**Caenorhabditis elegans CELE_M03F8.3, Pre-mRNA-splicing factor Syf1/CRNKL1-like C-terminal HAT-repeats domain-containing protein [A9D4S6]**

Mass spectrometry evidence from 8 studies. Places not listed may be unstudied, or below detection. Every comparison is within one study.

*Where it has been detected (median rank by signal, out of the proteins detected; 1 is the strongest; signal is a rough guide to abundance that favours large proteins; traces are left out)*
young adult — rank 2200 of 5200 (2 studies, 1400 to 2900)
larva — rank 1900 of 3300 (1 study)
whole organism — rank 2200 of 4100 (2 studies, 1800 to 2700)
whole body — rank 2600 of 5100 (3 studies, 2200 to 3400)

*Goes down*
whole adult C. elegans worms | day 5 vs day 1 of adulthood, wild type | 2.1x (n=4)
whole adult C. elegans worms | daf-2(e1370) vs wild type, both at day 15 of adulthood | 3x (n=4)